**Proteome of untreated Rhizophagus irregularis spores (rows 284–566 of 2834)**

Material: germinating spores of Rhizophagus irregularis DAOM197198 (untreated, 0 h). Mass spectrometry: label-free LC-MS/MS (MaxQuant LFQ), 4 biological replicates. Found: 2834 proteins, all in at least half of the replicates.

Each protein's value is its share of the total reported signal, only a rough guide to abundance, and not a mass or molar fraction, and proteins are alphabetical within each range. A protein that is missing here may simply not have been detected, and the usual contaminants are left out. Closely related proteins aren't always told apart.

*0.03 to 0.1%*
Kynureninase (BNA5); GET3; Suppressor of G2 allele of SKP1 (GLOINDRAFT_100418); Delta(3,5)-Delta(2,4)-dienoyl-CoA isomerase (GLOINDRAFT_139803); 3-hydroxy acid dehydrogenase / malonic semialdehyde reductase (GLOINDRAFT_15744); Aspartyl-tRNA synthetase (GLOINDRAFT_296751); 60S ribosomal protein L23A (GLOINDRAFT_334061); Uncharacterized protein (GLOINDRAFT_33467); Ribosomal 60S subunit protein L38 (GLOINDRAFT_334721); Uroporphyrin-III C-methyltransferase (GLOINDRAFT_335035); Uncharacterized protein (GLOINDRAFT_336126); Histone H1/5 (GLOINDRAFT_336325); ATP-dependent 6-phosphofructokinase (GLOINDRAFT_338655); Cysteinyl-tRNA synthetase (GLOINDRAFT_340910); ATP-dependent RNA helicase DDX3X (GLOINDRAFT_344392); Uncharacterized protein (GLOINDRAFT_348086).
Putative ribosomal protein s17 protein (GLOINDRAFT_348693); Glyoxal oxidase (GLOINDRAFT_349824); HSP20 family protein (GLOINDRAFT_349976); DnaJ homolog subfamily A member 2 (GLOINDRAFT_67688); NAD-specific glutamate dehydrogenase (GLOINDRAFT_74349); Argininosuccinate lyase (GLOIN_2v1059289); 88 kDa immunoreactive mannoprotein mp88 (GLOIN_2v1447817); Epimerase/dehydratase family protein (GLOIN_2v1454611); Chitin synthase (GLOIN_2v1463524); 50S ribosomal protein L22 (GLOIN_2v1464795); Isopentenyl-diphosphate delta-isomerase (GLOIN_2v1470965); Carbohydrate-binding module family 18/carbohydrate esterase family 4 protein (GLOIN_2v1480904); Alpha/Beta hydrolase protein (GLOIN_2v1482724); 3-phosphoshikimate 1-carboxyvinyltransferase (GLOIN_2v1484694); Ribosomal 60S subunit protein L32 (GLOIN_2v1485741); 26S proteasome regulatory subunit Rpn10 (GLOIN_2v1492923).
40S ribosomal protein S24 (GLOIN_2v1495541); Membrane protein (GLOIN_2v1498620); CRAL-TRIO domain-containing protein (GLOIN_2v1498635); Glutathione S-transferase (GLOIN_2v1499640); Glutathione S-transferase (GLOIN_2v1499649); Glutathione S-transferase (GLOIN_2v1499694); Set domain-containing protein-lysine n-methyltransferase (GLOIN_2v1502738); von willebrand domain-containing protein (GLOIN_2v1506110); Mitochondrial trans-2-enoyl-CoA reductase (GLOIN_2v1508554); FMN-dependent dehydrogenase-domain-containing protein (GLOIN_2v1508807); Glutathione S-transferase (GLOIN_2v1508976); V-type proton ATPase subunit H (GLOIN_2v1509430); Metalloenzyme, LuxS/M16 peptidase-like protein (GLOIN_2v1521324); Uncharacterized protein (GLOIN_2v1523840); Cytochrome C1 family-domain-containing protein (GLOIN_2v1525069); D-amino-acid oxidase (GLOIN_2v1527549).
Acyltransferase ChoActase/COT/CPT (GLOIN_2v1527861); Fumarate hydratase (GLOIN_2v1528645); Mitochondrial metalloendopeptidase (Predicted) (GLOIN_2v1528803); 40S ribosomal protein S11 (GLOIN_2v1529238); Alpha-amylase (GLOIN_2v1530689); Phosphoketolase (GLOIN_2v1537931); Complement component 1 Q subcomponent-binding protein, mitochondrial (GLOIN_2v1538002); Fimbrin (GLOIN_2v1538404); Mitogen-activated protein kinase (GLOIN_2v1538511); Voltage-dependent potassium channel, beta subunit (GLOIN_2v1539359); Signal transducer (GLOIN_2v1539660); Retinol dehydrogenase 12 (GLOIN_2v1543344); NADH dehydrogenase (Ubiquinone) 1 alpha subcomplex subunit 4 (GLOIN_2v1548366); NAD-P-binding protein (GLOIN_2v1548396); Ran-binding protein 1 (GLOIN_2v1554941); Cytochrome b-c1 complex subunit Rieske, mitochondrial (GLOIN_2v1565188).
Rho GDP-dissociation inhibitor 1 (GLOIN_2v1565226); Endothelin-converting enzyme 1 (GLOIN_2v1565351); Peptide hydrolase (GLOIN_2v1569059); Alpha/Beta hydrolase protein (GLOIN_2v1569864); Mitochondrial nuclease, DNA (GLOIN_2v1570406); Succinate--CoA ligase (GLOIN_2v1575162); 60S ribosomal protein L18-B (GLOIN_2v1575623); Ubiquitin carboxyl-terminal hydrolase (GLOIN_2v1577652); Uncharacterized protein (GLOIN_2v1578104); NAD-binding protein (GLOIN_2v1578258); Citrate synthase (GLOIN_2v1578488); Ribosomal 40S subunit protein S28 (GLOIN_2v1578756); Aminoacylase (GLOIN_2v1581275); Homocitrate synthase (GLOIN_2v1581391); Cytochrome P450 (GLOIN_2v1582625); Endonuclease/exonuclease/phosphatase family protein (GLOIN_2v1585850).
Short-chain dehydrogenase protein (GLOIN_2v1590517); Cystathionine beta-synthase (GLOIN_2v1591501); Class I glutamine amidotransferase-like protein (GLOIN_2v1598730); Polyvinylalcohol dehydrogenase (GLOIN_2v1603808); Uracil phosphoribosyltransferase (GLOIN_2v1603891); 60S ribosomal protein L27 (GLOIN_2v1604210); V-type proton ATPase subunit C (GLOIN_2v1605267); Dynamin 1-like protein (GLOIN_2v1609366); Copper radical oxidase (GLOIN_2v1610062); Exportin-2 (GLOIN_2v1610587); Aldo/keto reductase (GLOIN_2v1611726); Glutathione S-transferase (GLOIN_2v1611822); Glutaminyl-tRNA synthetase (GLOIN_2v1615349); Sterol metabolism-related protein (GLOIN_2v1615851); Pyruvate dehydrogenase E1 component subunit alpha (GLOIN_2v1620498); Eukaryotic translation initiation factor 2C (GLOIN_2v1623940).
DUF4097 domain-containing protein (GLOIN_2v1624469); Mitochondrial carrier domain-containing protein (GLOIN_2v1625140); Alternative oxidase (GLOIN_2v1626159); Succinate dehydrogenase [ubiquinone] iron-sulfur subunit, mitochondrial (GLOIN_2v1627965); Glycogen [starch] synthase (GLOIN_2v1630319); Acetyl-CoA C-acetyltransferase (GLOIN_2v1631710); Carboxymethylenebutenolidase (GLOIN_2v1631975); Ribosomal 40S subunit protein S17 (GLOIN_2v1633723); Protein transport protein sec31 (GLOIN_2v1633885); Nascent polypeptide-associated complex subunit alpha (GLOIN_2v1634399); Chloroperoxidase (GLOIN_2v1638307); Nmra-like family protein (GLOIN_2v1645560); Ubiquitin ligase Cullin (GLOIN_2v1646106); 60S ribosomal protein L23 (GLOIN_2v1651688); Cytochrome b5 (GLOIN_2v1654581); Ca2+-dependent lipid-binding protein (GLOIN_2v1655999).
Uncharacterized protein (GLOIN_2v1657018); Cell division control protein 11 (GLOIN_2v1659292); Thiol-disulfide exchange intermediate (GLOIN_2v1668179); Uncharacterized protein (GLOIN_2v1668325); F-type H+-transporting ATP synthase subunit e (GLOIN_2v1668418); 60S ribosomal protein L21 (GLOIN_2v1671302); Uncharacterized protein (GLOIN_2v1674122); 40S ribosomal protein S21 (GLOIN_2v1676510); NAD dependent epimerase/dehydratase (GLOIN_2v1680242); Phosphomannomutase (GLOIN_2v1681803); Aquaporin 1 (GLOIN_2v1682276); HMG box domain-containing protein (GLOIN_2v1684789); Putative cell division control protein CDC3 (GLOIN_2v1685389); Cytochrome c oxidase subunit IV (GLOIN_2v1685662); Isocitrate dehydrogenase (GLOIN_2v1686949); Uncharacterized protein (GLOIN_2v1691314).
40S ribosomal protein S26 (GLOIN_2v1694466); Valine-tRNA ligase (GLOIN_2v1696409); Quinone oxidoreductase (GLOIN_2v1701325); Insulysin (GLOIN_2v1701480); Phospholipase A-2-activating protein (GLOIN_2v1703674); Proteasome subunit beta (GLOIN_2v1710526); Putative ribosomal protein s17 protein (GLOIN_2v1713480); Acyl-CoA dehydrogenase (GLOIN_2v1714515); Membrane protein (GLOIN_2v1714904); Proteasome subunit beta (GLOIN_2v1715503); 60S ribosomal protein L36 (GLOIN_2v1720160); Eukaryotic translation initiation factor 3 subunit M (GLOIN_2v1720854); ATP-dependent RNA helicase (GLOIN_2v1731201); N-acetyl-gamma-glutamyl-phosphate reductase / acetylglutamate kinase (GLOIN_2v1743204); 40S ribosomal protein S20 (GLOIN_2v1747598); Heat shock protein 90kDa beta (GLOIN_2v1753453).
Acetylornithine aminotransferase (GLOIN_2v1764265); Eukaryotic translation initiation factor 3 subunit L (GLOIN_2v1766680); Protein transport protein SEC23 (GLOIN_2v1767798); GDP-L-fucose synthase (GLOIN_2v1775258); Nmra-like family protein (GLOIN_2v1779200); ATP-citrate synthase subunit 1 (GLOIN_2v1779411); Heat shock 70 kDa protein 2 (GLOIN_2v1783976); Saccharopine dehydrogenase (GLOIN_2v1785007); Peptidase (GLOIN_2v1788986); Dienelactone hydrolase family (GLOIN_2v1838567); Pep-cterm sorting domain-containing protein (GLOIN_2v1847507); 60S ribosomal protein L35 (GLOIN_2v1849542); Glutamate dehydrogenase (GLOIN_2v1852386); Calcium-transporting ATPase (GLOIN_2v1855778); Mannose-1-phosphate guanylyltransferase (GLOIN_2v1858186); Fad binding oxidoreductase (GLOIN_2v1862974).
Eukaryotic translation initiation factor 2C 2 (GLOIN_2v1868966); Glutaredoxin-1 (GRX1); Eukaryotic translation initiation factor 3 subunit E (INT6); Eukaryotic translation initiation factor 3 subunit C (NIP1); Eukaryotic translation initiation factor 3 subunit B (PRT1); Tyrosine--tRNA ligase (RIR_0088200); Acetyl-CoA C-acetyltransferase (RIR_0088700); Cop9 signalosome complex subunit 1 (RIR_0174100); Ribosomal protein (RIR_0181500); Expressed protein (RIR_0187300); Uncharacterized protein (RIR_0322900); Kynurenine aminotransferase (RIR_0346900); RIR_0360400; Uricase (RIR_0397500); Signal transducer (RIR_0407800); Ribosomal 60S subunit protein L33 (RIR_0421600).
Serine/threonine protein kinase (RIR_0440300); Peptidyl-prolyl isomerase D (RIR_0490300); Proteasome subunit alpha type (RIR_0492300); F-type H+-transporting ATPase subunit g (RIR_0493200); Glutathione peroxidase (RIR_0493300); Glutathione S-transferase (RIR_0645700); Thiosulfate/3-mercaptopyruvate sulfurtransferase (RIR_0691500); p-loop containing nucleoside triphosphate hydrolase protein (RIR_0754600); MICOS complex subunit MIC60 (RIR_0764300); Polyadenylate-binding protein (RIR_0764500); Alcohol dehydrogenase, zinccontaining, putative (RIR_0827900); Trehalose 6-phosphate synthase/phosphatase (RIR_0833900); Protein-tyrosine-phosphatase (RIR_0845000); Arginyl-tRNA synthetase (RIR_0845200); Electron transfer flavoprotein alpha subunit (RIR_0847500); Chitin deacetylase (RIR_0899000).
Endoglycosylceramidase (RIR_0964800); Acyl-coa dehydrogenase (RIR_0990600); Acetyltransferase component of pyruvate dehydrogenase complex (RIR_1006800); Methylmalonyl-CoA decarboxylase, alpha subunit (RIR_1038000); Aldehyde dehydrogenase family protein (RIR_1104500); V-type proton ATPase subunit (RIR_1121400); Glyoxal oxidase (RIR_1121800); Cyclohydrolase (RIR_1178800); 26S proteasome regulatory subunit T2 (RIR_1179100); 6-phosphogluconolactonase (RIR_1179500); E3 ubiquitin-protein ligase rnf213-like (RIR_1194900); Actin cytoskeleton organization protein app1 (RIR_1231500); Meiosis induction protein kinase IME2/SME1 (RIR_1242300); Glycine-rich RNA-binding protein 2 (RIR_1257700); Glycerol-3-phosphate dehydrogenase (RIR_1262500); Succinate-semialdehyde dehydrogenase / glutarate-semialdehyde dehydrogenase (RIR_1266100).
Isocitrate dehydrogenase (RIR_1281200); Ubiquinol-cytochrome c reductase subunit 7 (RIR_1372900); Short-chain dehydrogenase tic 32, chloroplastic isoform x2 (RIR_1464100); Carnitine O-acetyltransferase (RIR_1566400); 40S ribosomal protein S23 (RIR_1579000); ATP-dependent chaperone ClpB (RIR_1596300); Isochorismatase domain-containing protein (RIR_1601200); Rho family GTPase rho1 (RIR_1692900); Vesicular-fusion protein sec18 (RIR_1693100); RIR_1786230; Bleomycin hydrolase (RIR_1810500); MICOS complex subunit (RIR_1818400); Extracellular dihydrogeodin oxidase/laccase (RIR_1898400); Calcium-binding protein (RIR_1928100); Myosin V (RIR_1931700); Maleylacetoacetate isomerase (RIR_1944800).
Holo-[acyl-carrier-protein] synthase (RIR_1954100); Prenylcysteine oxidase/farnesylcysteine lyase (RIR_1954600); Peptidyl-prolyl cis-trans isomerase (RIR_1971100); Cys-Gly metallodipeptidase DUG1 (RIR_1985300); Inorganic pyrophosphatase (RIR_1992500); Sodium/potassium-transporting ATPase subunit alpha (RIR_2117800); RNA-binding protein (RIR_2174200); Nuclear movement protein nudc (RIR_2188000); 60S ribosomal protein L9 (RIR_2188100); Peroxiredoxin Q/BCP (RIR_2357700); F-type H+-transporting ATPase subunit d (RIR_2364300); N-alpha-acetyltransferase 30 (RIR_2374100); Pyruvate dehydrogenase E1 component subunit beta (RIR_2376900); 3-hydroxyacyl-CoA dehydrogenase (RIR_2389100); Peptidylprolyl isomerase (RIR_2389300); Calmodulin-dependent protein kinase (RIR_2457300).
T-complex protein 1 subunit epsilon (RIR_2492700); Obg-like ATPase 1 (RIR_2507200); Homoserine dehydrogenase (RIR_2512000); ER to Golgi transport-related protein (RIR_2512800); Ribosomal 60S subunit protein L24 (RIR_2563400); L-gulonolactone oxidase (RIR_2579300); Oxysterol binding protein (RIR_2584700); Uncharacterized protein (RIR_2622000); Glutamyl-tRNA synthetase (RIR_2641600); Phospholipase (RIR_2823600); Hit-like hydrolase (RIR_2839200); Alpha-actinin-actin cross linking (RIR_2841800); Electron-transferring-flavoprotein dehydrogenase (RIR_2844300); Mitogen-activated protein kinase kinase (RIR_2873300); Gcn1-like translational activator (RIR_2874400); 60S ribosomal protein L30 (RIR_2879300).
Proteasome subunit beta (RIR_2974500); Proteasome subunit beta (RIR_2975600); Alcohol dehydrogenase (RIR_3053900); Transcription regulator RTG2 (RIR_3062200); Protein-nucleus import-related protein (RIR_3068400); Coronin (RIR_3076800); Mitogen-activated protein kinase (RIR_3115900); Glyoxal oxidase (RIR_3133700); Thioredoxin reductase (RIR_3179800); Prolyl-tRNA synthetase (RIR_3180200); Tubulin beta chain (RIR_3187600); Uncharacterized protein (RIR_3211900); Peroxisomal dehydratase (RIR_3242800); Cytoskeleton assembly control protein SLA2 (RIR_3248300); Cytokinesis protein cyk3 (RIR_3254000); Lysine--tRNA ligase (RIR_3264200).
D-3-phosphoglycerate dehydrogenase (RIR_3269800); Elongation factor Tu (RIR_3281400); Cerevisin (RIR_3307500); Sulfite reductase (NADPH) hemoprotein beta-component (RIR_3320200); Coatomer subunit gamma (RIR_3454600); Nuclear transport factor 2 (RIR_3475700); Exportin-1 (RIR_3496500); Transportin-1 (RIR_3521000); Ribosomal 60S subunit protein L19 (RIR_3552600); Protein SEY1 (SEY1); Eukaryotic translation initiation factor 3 subunit A (TIF32).